**Sus scrofa MRPL28 mitochondrial ribosomal protein L28**

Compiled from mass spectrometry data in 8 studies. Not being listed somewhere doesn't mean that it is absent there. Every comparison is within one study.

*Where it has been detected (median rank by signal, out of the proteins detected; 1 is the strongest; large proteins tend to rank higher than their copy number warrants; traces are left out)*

- left ventricle; #1500 of 5000 (1 study)
- right ventricle; #1600 of 5000 (1 study)
- anterior pituitary cells; #2100 of 6400 (1 study)
- left atrium; #2100 of 5200 (1 study)
- pancreatic ductal organoids; #2700 of 8300 (1 study)
- right atrium; #2300 of 5200 (1 study)
- heart left ventricle; #2400 of 3500 (1 study)
- pituitary gland; #3600 of 6400 (1 study)
- longissimus dorsi muscle; #3500 of 5100 (1 study)
- pancreas; #3800 of 6000 (1 study)

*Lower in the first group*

- 240 days vs 60 days of age [backfat of Ningxiang barrow pigs]: 1.4× (n=3)
- 6 months vs 0 months old, small-body Lijiang pigs [longissimus dorsi muscle of small-body Lijiang pigs]: 1.9× (n=3)